== Ixodes ricinus putative superoxide dismutase cu-zn - signalP detected (A0A147BGH0) ==

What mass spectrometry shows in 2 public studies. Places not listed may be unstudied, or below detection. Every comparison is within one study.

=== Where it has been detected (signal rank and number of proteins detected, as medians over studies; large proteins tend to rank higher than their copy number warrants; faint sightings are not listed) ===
• hemocytes | rank 10 of 220 (1 study)

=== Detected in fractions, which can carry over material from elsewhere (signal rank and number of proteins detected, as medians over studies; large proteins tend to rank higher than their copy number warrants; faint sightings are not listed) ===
• hemolymph plasma, blood plasma | rank 40 of 310 (1 study)

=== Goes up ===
• 4 days after detachment vs unfed, in midgut of adult female Ixodes ricinus ticks: quantified only in 4 days after detach (n=3)
• 6 days after detachment vs unfed, in midgut of adult female Ixodes ricinus ticks: quantified only in 6 days after detach (n=3)
• 11 days after detachment vs unfed, in midgut of adult female Ixodes ricinus ticks: quantified only in 11 days after detach (n=3)